At3g20670 Probable histone H2A.2, Arabidopsis thaliana

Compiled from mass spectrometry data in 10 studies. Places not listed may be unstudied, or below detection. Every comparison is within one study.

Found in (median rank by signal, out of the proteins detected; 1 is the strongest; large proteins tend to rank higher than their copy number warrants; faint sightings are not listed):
seed [#87 of 7800 (1 study)]
seedling [#1200 of 4000 (5 studies, 100 to 3200)]
leaf [#2200 of 4300 (1 study)]

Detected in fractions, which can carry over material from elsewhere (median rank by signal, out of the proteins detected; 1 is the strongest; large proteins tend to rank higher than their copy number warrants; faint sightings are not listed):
chloroplasts [#810 of 3700 (1 study)]

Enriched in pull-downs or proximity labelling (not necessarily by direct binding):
FUL-GFP pull-down vs control anti-GFP IP without FUL-GFP — anti-GFP immunoprecipitates from nuclei of inflorescence meristems of Arabidopsis thaliana 35S:AP1-GR ap1 cal plants — quantified only in IM FUL-GFP IP (n=2)
FUL-GFP pull-down vs control anti-GFP IP without FUL-GFP — anti-GFP immunoprecipitates from nuclei of stage 12-16 pistils of Arabidopsis thaliana — quantified only in Pistil FUL-GFP IP (n=3)
histone H2B-TurboID pull-down vs nuclear TurboID-YFP control — biotin-labelled streptavidin pull-downs from transgenic Arabidopsis thaliana seedlings expressing nuclear TurboID-YFP — 16x (n=3)